GOLGA3 Golgin A3 in Chlorocebus sabaeus

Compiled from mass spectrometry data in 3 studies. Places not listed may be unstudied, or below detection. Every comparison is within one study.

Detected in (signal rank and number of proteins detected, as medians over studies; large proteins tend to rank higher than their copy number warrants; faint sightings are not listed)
- Vero E6 cells (Chlorocebus sabaeus with Severe acute respiratory syndrome coronavirus 2) [#860 of 5200 (2 studies, 710 to 1000)]
- Vero E6 cells [#960 of 5100 (2 studies, 710 to 1200)]
- COS-7 cells [#4400 of 7900 (1 study)]